Polr1B, DNA-directed RNA polymerase I subunit RPA2, Drosophila melanogaster

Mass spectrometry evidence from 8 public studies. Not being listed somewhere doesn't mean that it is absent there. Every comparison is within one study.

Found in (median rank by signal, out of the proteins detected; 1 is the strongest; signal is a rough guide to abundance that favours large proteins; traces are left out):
S2R+ cells	rank 780 of 4200 (1 study)
preblastoderm embryo extract	rank 1400 of 2500 (1 study)
prepupa	rank 2500 of 6900 (1 study)
larva	rank 2200 of 5100 (2 studies, 2000 to 2500)

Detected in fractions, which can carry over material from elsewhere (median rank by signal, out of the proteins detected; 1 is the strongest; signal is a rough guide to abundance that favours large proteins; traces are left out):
Kc167 cells, nucleus	rank 610 of 3600 (1 study)
embryo, nucleus	rank 770 of 3600 (1 study)

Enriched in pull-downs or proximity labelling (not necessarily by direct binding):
oligo-dT polyA+ RNA pull-downs from Drosophila S2 cells | UV crosslinked vs non-crosslinked | 9.8× (n=3)
oligo-dT polyA+ RNA pull-downs from Drosophila S2 cells | formaldehyde crosslinked vs non-crosslinked | 27× (n=3)
nucleic acid affinity pull-downs from lysates of Drosophila melanogaster S2 cells | double-stranded ISD vs single-stranded ISD DNA | 7.4× (n=3)